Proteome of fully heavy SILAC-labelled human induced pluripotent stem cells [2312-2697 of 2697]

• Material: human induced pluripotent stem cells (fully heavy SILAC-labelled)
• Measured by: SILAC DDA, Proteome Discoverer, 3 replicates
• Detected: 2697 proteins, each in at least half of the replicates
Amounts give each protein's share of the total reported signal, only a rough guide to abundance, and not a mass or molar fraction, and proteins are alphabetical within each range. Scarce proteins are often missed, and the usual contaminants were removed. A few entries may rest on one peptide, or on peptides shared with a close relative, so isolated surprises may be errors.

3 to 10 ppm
Symbol	Protein name
ABCC1	Multidrug resistance-associated protein 1
ACADVL	Very long-chain specific acyl-CoA dehydrogenase, mitochondrial
ACTR1B	Beta-centractin
ACYP1	Acylphosphatase-1
ADPGK	ADP-dependent glucokinase
AFG2A	ATPase family gene 2 protein homolog A
AGL	Glycogen debranching enzyme
AGPAT5	1-acyl-sn-glycerol-3-phosphate acyltransferase epsilon
AIMP2	Aminoacyl tRNA synthase complex-interacting multifunctional protein 2
AKAP1	A-kinase anchor protein 1, mitochondrial
ALKBH5	RNA demethylase ALKBH5
AMT	Aminomethyltransferase, mitochondrial
ANAPC1	Anaphase-promoting complex subunit 1
ANAPC7	Anaphase-promoting complex subunit 7
ANKRD52	Serine/threonine-protein phosphatase 6 regulatory ankyrin repeat subunit C
ANKS1A	Ankyrin repeat and SAM domain-containing protein 1A
ARF6	ADP-ribosylation factor 6
ARFGAP2	ADP-ribosylation factor GTPase-activating protein 2
ARID3A	AT-rich interactive domain-containing protein 3A
ARID3B	AT-rich interactive domain-containing protein 3B
ARMT1	Damage-control phosphatase ARMT1
ATP6V0A1	V-type proton ATPase 116 kDa subunit a 1
AVIL	Advillin
BCAS2	Pre-mRNA-splicing factor SPF27
BCAT2	Branched-chain-amino-acid aminotransferase, mitochondrial
BEND3	BEN domain-containing protein 3
BIN1	Myc box-dependent-interacting protein 1
BLVRB	Flavin reductase (NADPH)
BUD23	18S rRNA (guanine-N(7))-methyltransferase
C19orf53	Leydig cell tumor 10 kDa protein homolog
C1D	Nuclear nucleic acid-binding protein C1D
C1orf122	Uncharacterized protein C1orf122
CAMKV	CaM kinase-like vesicle-associated protein
CAPN1	Calpain-1 catalytic subunit
CARMIL1	F-actin-uncapping protein LRRC16A
CARS2	Probable cysteine--tRNA ligase, mitochondrial
CBX1	Chromobox protein homolog 1
CCNYL2	Cyclin-Y-like protein 2
CDC16	Cell division cycle protein 16 homolog
CDC42BPB	Serine/threonine-protein kinase MRCK beta
CDCA8	Borealin
CDH1	Cadherin-1
CDK5	Cyclin-dependent kinase 5
CHAF1A	Chromatin assembly factor 1 subunit A
CHAMP1	Chromosome alignment-maintaining phosphoprotein 1
CHD1	Chromodomain-helicase-DNA-binding protein 1
CHD1L	Chromodomain-helicase-DNA-binding protein 1-like
CHD8	Chromodomain-helicase-DNA-binding protein 8
CHMP5	Charged multivesicular body protein 5
CHRAC1	Chromatin accessibility complex protein 1
CLASP1	CLIP-associating protein 1
CLPB	Mitochondrial disaggregase
CNOT10	CCR4-NOT transcription complex subunit 10
CNOT7	CCR4-NOT transcription complex subunit 7
CNP	2',3'-cyclic-nucleotide 3'-phosphodiesterase
COLGALT1	Procollagen galactosyltransferase 1
COMMD6	COMM domain-containing protein 6
CRKL	Crk-like protein
CSF1R	Macrophage colony-stimulating factor 1 receptor
CSK	Tyrosine-protein kinase CSK
CSNK1D	Casein kinase I isoform delta
CTNNBL1	Beta-catenin-like protein 1
CUL2	Cullin-2
CUL4A	Cullin-4A
CUL5	Cullin-5
CWF19L1	CWF19-like protein 1
DCAF1	DDB1- and CUL4-associated factor 1
DDX28	Probable ATP-dependent RNA helicase DDX28
DDX52	Probable ATP-dependent RNA helicase DDX52
DDX54	ATP-dependent RNA helicase DDX54
DGCR8	Microprocessor complex subunit DGCR8
DHPS	Deoxyhypusine synthase
DHRS4	Dehydrogenase/reductase SDR family member 4
DHX37	Probable ATP-dependent RNA helicase DHX37
DNAAF10	Dynein axonemal assembly factor 10
DNAJA3	DnaJ homolog subfamily A member 3, mitochondrial
DNAJC17	DnaJ homolog subfamily C member 17
ECI2	Enoyl-CoA delta isomerase 2
EDC4	Enhancer of mRNA-decapping protein 4
EIF2B2	Translation initiation factor eIF2B subunit beta
ELAVL2	ELAV-like protein 2
ELOA	Elongin-A
ELP2	Elongator complex protein 2
EMC3	ER membrane protein complex subunit 3
EPB41L3	Band 4.1-like protein 3
EPS15L1	Epidermal growth factor receptor substrate 15-like 1
ERAL1	GTPase Era, mitochondrial
ERGIC1	Endoplasmic reticulum-Golgi intermediate compartment protein 1
EXOSC1	Exosome complex component CSL4
EXOSC5	Exosome complex component RRP46
EXOSC9	Exosome complex component RRP45
FADS1	Acyl-CoA (8-3)-desaturase
FAHD1	Oxaloacetate tautomerase FAHD1, mitochondrial
FAHD2A	Oxaloacetate tautomerase FAHD2A, mitochondrial
FBLN1	Fibulin-1
FGF2	Fibroblast growth factor 2
FMNL3	Formin-like protein 3
FNTB	Protein farnesyltransferase subunit beta
FYTTD1	UAP56-interacting factor
GABARAPL2	Gamma-aminobutyric acid receptor-associated protein-like 2
GADD45GIP1	Large ribosomal subunit protein mL64
GCDH	Glutaryl-CoA dehydrogenase, mitochondrial
GCLC	Glutamate--cysteine ligase catalytic subunit
GCLM	Glutamate--cysteine ligase regulatory subunit
GEMIN4	Gem-associated protein 4
GFPT2	Glutamine--fructose-6-phosphate aminotransferase [isomerizing] 2
GID8	Glucose-induced degradation protein 8 homolog
GIT1	ARF GTPase-activating protein GIT1
GLRX5	Glutaredoxin-related protein 5, mitochondrial
GMDS	GDP-mannose 4,6 dehydratase
GNB4	Guanine nucleotide-binding protein subunit beta-4
GNL3L	Guanine nucleotide-binding protein-like 3-like protein
GNS	N-acetylglucosamine-6-sulfatase
GOLGA2	Golgin subfamily A member 2
GON7	EKC/KEOPS complex subunit GON7
GPX4	Phospholipid hydroperoxide glutathione peroxidase GPX4
GRAMD1A	Protein Aster-A
GSPT2	Eukaryotic peptide chain release factor GTP-binding subunit ERF3B
GSS	Glutathione synthetase
GTF2B	Transcription initiation factor IIB
GTSE1	G2 and S phase-expressed protein 1
GYS2	Glycogen [starch] synthase, liver
HEBP1	Heme-binding protein 1
HIBCH	3-hydroxyisobutyryl-CoA hydrolase, mitochondrial
HM13	Signal peptide peptidase
HSDL2	Hydroxysteroid dehydrogenase-like protein 2
HSPA1L	Heat shock 70 kDa protein 1-like
HUS1	Checkpoint protein HUS1
HYAL4	Hyaluronidase-4
IDH3B	Isocitrate dehydrogenase [NAD] subunit beta, mitochondrial
IGFBP2	Insulin-like growth factor-binding protein 2
INCENP	Inner centromere protein
ISOC2	Isochorismatase domain-containing protein 2
ITPK1	Inositol-tetrakisphosphate 1-kinase
ITSN1	Intersectin-1
JMJD6	Bifunctional arginine demethylase and lysyl-hydroxylase JMJD6
KAT7	Histone acetyltransferase KAT7
KDM1A	Lysine-specific histone demethylase 1A
KIF15	Kinesin-like protein KIF15
KIF20A	Kinesin-like protein KIF20A
KIF23	Kinesin-like protein KIF23
KIFBP	KIF-binding protein
KRR1	KRR1 small subunit processome component homolog
KYAT1	Kynurenine--oxoglutarate transaminase 1
LAMB1	Laminin subunit beta-1
LAS1L	Ribosomal biogenesis protein LAS1L
LBR	Delta(14)-sterol reductase LBR
LENG8	Leukocyte receptor cluster member 8
LIMD2	LIM domain-containing protein 2
LLPH	Protein LLP homolog
LRP1	Prolow-density lipoprotein receptor-related protein 1
LSM14A	Protein LSM14 homolog A
LSM5	U6 snRNA-associated Sm-like protein LSm5
LSS	Lanosterol synthase
LZIC	Protein LZIC
MAGEA9	Melanoma-associated antigen 9
MAGI1	Membrane-associated guanylate kinase, WW and PDZ domain-containing protein 1
MAN2A1	Alpha-mannosidase 2
MAP3K7	Mitogen-activated protein kinase kinase kinase 7
MASTL	Serine/threonine-protein kinase greatwall
MB21D2	Nucleotidyltransferase MB21D2
MCCC2	Methylcrotonoyl-CoA carboxylase beta chain, mitochondrial
MED1	Mediator of RNA polymerase II transcription subunit 1
MEN1	Menin
MEPCE	7SK snRNA methylphosphate capping enzyme
MIA2	Melanoma inhibitory activity protein 2
MORC2	ATPase MORC2
MPI	Mannose-6-phosphate isomerase
MRI1	Methylthioribose-1-phosphate isomerase
MRPL15	Large ribosomal subunit protein uL15m
MRPL2	Large ribosomal subunit protein uL2m
MRPL20	Large ribosomal subunit protein bL20m
MRPL37	Large ribosomal subunit protein mL37
MRPL40	Large ribosomal subunit protein mL40
MRPL45	Large ribosomal subunit protein mL45
MRPL58	Large ribosomal subunit protein mL62
MRPS12	Small ribosomal subunit protein uS12m
MRPS25	Small ribosomal subunit protein mS25
MT1X	Metallothionein-1X
MTARC1	Mitochondrial amidoxime-reducing component 1
MTCH1	Mitochondrial carrier homolog 1
MVK	Mevalonate kinase
MYH11	Myosin-11
NAA25	N-alpha-acetyltransferase 25, NatB auxiliary subunit
NAGK	N-acetyl-D-glucosamine kinase
NAPG	Gamma-soluble NSF attachment protein
NARS2	Asparaginyl-tRNA synthetase
NCAPD2	Condensin complex subunit 1
NCBP2	Nuclear cap-binding protein subunit 2
NCKAP1	Nck-associated protein 1
NDRG2	Protein NDRG2
NDUFA13	NADH dehydrogenase [ubiquinone] 1 alpha subcomplex subunit 13
NDUFA2	NADH dehydrogenase [ubiquinone] 1 alpha subcomplex subunit 2
NDUFA6	NADH dehydrogenase [ubiquinone] 1 alpha subcomplex subunit 6
NDUFA9	NADH dehydrogenase [ubiquinone] 1 alpha subcomplex subunit 9, mitochondrial
NDUFS5	NADH dehydrogenase [ubiquinone] iron-sulfur protein 5
NDUFV1	NADH dehydrogenase [ubiquinone] flavoprotein 1, mitochondrial
NKRF	NF-kappa-B-repressing factor
NLE1	Notchless protein homolog 1
NNT	NAD(P) transhydrogenase, mitochondrial
NOPCHAP1	NOP protein chaperone 1
NOSIP	Nitric oxide synthase-interacting protein
NUP210	Nuclear pore membrane glycoprotein 210
NXN	Nucleoredoxin
ODR4	Protein odr-4 homolog
OGT	UDP-N-acetylglucosamine--peptide N-acetylglucosaminyltransferase 110 kDa subunit
ORC4	Origin recognition complex subunit 4
OSBPL10	Oxysterol-binding protein-related protein 10
OSBPL8	Oxysterol-binding protein-related protein 8
OTUD6B	Deubiquitinase OTUD6B
P3H3	Prolyl 3-hydroxylase 3
PAK1IP1	p21-activated protein kinase-interacting protein 1
PATL1	Protein PAT1 homolog 1
PCCA	Propionyl-CoA carboxylase alpha chain, mitochondrial
PCYT1A	Choline-phosphate cytidylyltransferase A
PDCL3	Phosducin-like protein 3
PDZD11	PDZ domain-containing protein 11
PIK3C3	Phosphatidylinositol 3-kinase catalytic subunit type 3
PIK3R4	Phosphoinositide 3-kinase regulatory subunit 4
PLEKHA5	Pleckstrin homology domain-containing family A member 5
PNPO	Pyridoxine-5'-phosphate oxidase
POGLUT1	Protein O-glucosyltransferase 1
POLR1A	DNA-directed RNA polymerase I subunit RPA1
POTEA	POTE ankyrin domain family member A
POU2F1	POU domain, class 2, transcription factor 1
PPA2	Inorganic pyrophosphatase 2, mitochondrial
PPIP5K2	Inositol hexakisphosphate and diphosphoinositol-pentakisphosphate kinase 2
PPP4C	Serine/threonine-protein phosphatase 4 catalytic subunit
PRIM1	DNA primase small subunit
PRKAG1	5'-AMP-activated protein kinase subunit gamma-1
PRKAR2B	cAMP-dependent protein kinase type II-beta regulatory subunit
PRODH	Proline dehydrogenase 1, mitochondrial
PRPSAP2	Phosphoribosyl pyrophosphate synthase-associated protein 2
PSME4	Proteasome activator complex subunit 4
PTK2	Focal adhesion kinase 1
PUM2	Pumilio homolog 2
PURB	Transcriptional regulator protein Pur-beta
Q6ZSR9	Uncharacterized protein FLJ45252
QRSL1	Glutamyl-tRNA(Gln) amidotransferase subunit A, mitochondrial
QSER1	Glutamine and serine-rich protein 1
RAB31	Ras-related protein Rab-31
RAB34	Ras-related protein Rab-34
RAB8B	Ras-related protein Rab-8B
RABGGTB	Geranylgeranyl transferase type-2 subunit beta
RACGAP1	Rac GTPase-activating protein 1
RAD21	Double-strand-break repair protein rad21 homolog
RAF1	RAF proto-oncogene serine/threonine-protein kinase
RBM10	RNA-binding protein 10
RBM15	RNA-binding protein 15
RBMS2	RNA-binding motif, single-stranded-interacting protein 2
RBPJ	Recombining binding protein suppressor of hairless
RELCH	RAB11-binding protein RELCH
REPS1	RalBP1-associated Eps domain-containing protein 1
RHOT2	Mitochondrial Rho GTPase 2
RIOK1	Serine/threonine-protein kinase RIO1
RMDN1	Regulator of microtubule dynamics protein 1
RMDN3	Regulator of microtubule dynamics protein 3
RNF40	E3 ubiquitin-protein ligase BRE1B
ROCK2	Rho-associated protein kinase 2
RPIA	Ribose-5-phosphate isomerase
RPS19BP1	Active regulator of SIRT1
RSU1	Ras suppressor protein 1
RTCA	RNA 3'-terminal phosphate cyclase
S100A10	Protein S100-A10
SCAF1	Splicing factor, arginine/serine-rich 19
SCRIB	Protein scribble homolog
SDF4	45 kDa calcium-binding protein
SEC24A	Protein transport protein Sec24A
SETDB1	Histone-lysine N-methyltransferase SETDB1
SFXN4	Sideroflexin-4
SGTB	Small glutamine-rich tetratricopeptide repeat-containing protein beta
SH2D4A	SH2 domain-containing protein 4A
SHC4	SHC-transforming protein 4
SIRT1	NAD-dependent protein deacetylase sirtuin-1
SKIC3	Superkiller complex protein 3
SLC38A1	Sodium-coupled neutral amino acid symporter 1
SLC5A6	Sodium-dependent multivitamin transporter
SMC1B	Structural maintenance of chromosomes protein 1B
SMPD4	Sphingomyelin phosphodiesterase 4
SMYD5	Protein-lysine N-trimethyltransferase SMYD5
SNRNP27	U4/U6.U5 small nuclear ribonucleoprotein 27 kDa protein
SNX12	Sorting nexin-12
SNX27	Sorting nexin-27
SP1	Transcription factor Sp1
SP8	Transcription factor Sp8
SPCS1	Signal peptidase complex subunit 1
SPDL1	Protein Spindly
SPECC1L	Cytospin-A
SPRYD4	SPRY domain-containing protein 4
SQSTM1	Sequestosome-1
SREK1	Splicing regulatory glutamine/lysine-rich protein 1
SRFBP1	Serum response factor-binding protein 1
SSR1	Translocon-associated protein subunit alpha
STAT5B	Signal transducer and activator of transcription 5B
STEEP1	STING ER exit protein
STK38L	Serine/threonine-protein kinase 38-like
STRIP2	Striatin-interacting protein 2
STRN4	Striatin-4
STX5	Syntaxin-5
SUGP1	SURP and G-patch domain-containing protein 1
SUGP2	SURP and G-patch domain-containing protein 2
SUN1	SUN domain-containing protein 1
SUPV3L1	ATP-dependent RNA helicase SUPV3L1, mitochondrial
SYNJ2BP	Synaptojanin-2-binding protein
TACO1	Translational activator of cytochrome c oxidase 1
TDP2	Tyrosyl-DNA phosphodiesterase 2
TEAD1	Transcriptional enhancer factor TEF-1
TFB2M	Dimethyladenosine transferase 2, mitochondrial
TFCP2	Alpha-globin transcription factor CP2
TIMM9	Mitochondrial import inner membrane translocase subunit Tim9
TLE1	Transducin-like enhancer protein 1
TM9SF3	Transmembrane 9 superfamily member 3
TMA16	Translation machinery-associated protein 16
TMEM184C	Transmembrane protein 184C
TMX3	Protein disulfide-isomerase TMX3
TOMM34	Mitochondrial import receptor subunit TOM34
TRUB1	Pseudouridylate synthase TRUB1
TTC4	Tetratricopeptide repeat protein 4
TUBG1	Tubulin gamma-1 chain
UFSP2	Ufm1-specific protease 2
USF3	Basic helix-loop-helix domain-containing protein USF3
USP11	Ubiquitin carboxyl-terminal hydrolase 11
UTP11	Probable U3 small nucleolar RNA-associated protein 11
UXS1	UDP-glucuronic acid decarboxylase 1
VAV2	Guanine nucleotide exchange factor VAV2
VEZF1	Vascular endothelial zinc finger 1
VPS37A	Vacuolar protein sorting-associated protein 37A
VPS45	Vacuolar protein sorting-associated protein 45
WAPL	Wings apart-like protein homolog
WBP2	WW domain-binding protein 2
WDR48	WD repeat-containing protein 48
XPO4	Exportin-4
YTHDC2	3'-5' RNA helicase YTHDC2
ZBTB10	Zinc finger and BTB domain-containing protein 10
ZCCHC3	Zinc finger CCHC domain-containing protein 3
ZMPSTE24	CAAX prenyl protease 1 homolog
ZNF423	Zinc finger protein 423
ZNF462	Zinc finger protein 462
ZNF48	Zinc finger protein 48
ZNF483	Zinc finger protein 483
ZNF687	Zinc finger protein 687

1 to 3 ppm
Gene	Description
AAAS	Aladin
ALDH6A1	Methylmalonate-semialdehyde/malonate-semialdehyde dehydrogenase [acylating], mitochondrial
ARMC6	Armadillo repeat-containing protein 6
ASDURF	ASNSD1 upstream open reading frame protein
ATAD3A	ATPase family AAA domain-containing protein 3A
ATXN10	Ataxin-10
B2M	Beta-2-microglobulin
CMIP	C-Maf-inducing protein
CTPS2	CTP synthase 2
CWC27	Spliceosome-associated protein CWC27 homolog
DDT	D-dopachrome decarboxylase
EIF1B	Eukaryotic translation initiation factor 1b
GABARAPL1	Gamma-aminobutyric acid receptor-associated protein-like 1
GBF1	Golgi-specific brefeldin A-resistance guanine nucleotide exchange factor 1
GLA	Alpha-galactosidase A
HACL1	2-hydroxyacyl-CoA lyase 1
INTS9	Integrator complex subunit 9
ITGA3	Integrin alpha-3
KIF5A	Kinesin heavy chain isoform 5A
LARP4B	La-related protein 4B
LRBA	Lipopolysaccharide-responsive and beige-like anchor protein
MRPL21	Large ribosomal subunit protein bL21m
MTOR	Serine/threonine-protein kinase mTOR
NEK9	Serine/threonine-protein kinase Nek9
NUDT1	Oxidized purine nucleoside triphosphate hydrolase
NUP188	Nucleoporin NUP188
PAXIP1	PAX-interacting protein 1
PCK2	Phosphoenolpyruvate carboxykinase [GTP], mitochondrial
PELP1	Proline-, glutamic acid- and leucine-rich protein 1
PRKRA	Interferon-inducible double-stranded RNA-dependent protein kinase activator A
RAB21	Ras-related protein Rab-21
RCOR2	REST corepressor 2
RPL7L1	Ribosomal protein uL30-like
RPP30	Ribonuclease P protein subunit p30
SDHB	Succinate dehydrogenase [ubiquinone] iron-sulfur subunit, mitochondrial
SLC35A4	SLC35A4 upstream open reading frame protein
SMG6	Telomerase-binding protein EST1A
STUB1	E3 ubiquitin-protein ligase CHIP
THOC5	THO complex subunit 5
TP53I3	Quinone oxidoreductase PIG3
TRMT6	tRNA (adenine(58)-N(1))-methyltransferase non-catalytic subunit TRM6
USF1	Upstream stimulatory factor 1
VPS25	Vacuolar protein-sorting-associated protein 25

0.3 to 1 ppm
Gene	Protein name
STX17	Syntaxin-17

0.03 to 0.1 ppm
Gene	Protein
EDN1	Endothelin-1